Title: Chlorocebus sabaeus PARP1 (Poly(ADP-ribose) polymerase 1)

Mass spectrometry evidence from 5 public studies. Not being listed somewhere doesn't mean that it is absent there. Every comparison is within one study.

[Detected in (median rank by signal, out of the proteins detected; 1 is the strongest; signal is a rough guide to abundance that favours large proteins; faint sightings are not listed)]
COS-7 cells | #200 of 7900 (1 study)
Vero E6 cells | #200 of 5100 (2 studies, 190 to 220)
Vero E6 cells (Chlorocebus sabaeus with Severe acute respiratory syndrome coronavirus 2) | #250 of 4300 (4 studies, 53 to 580)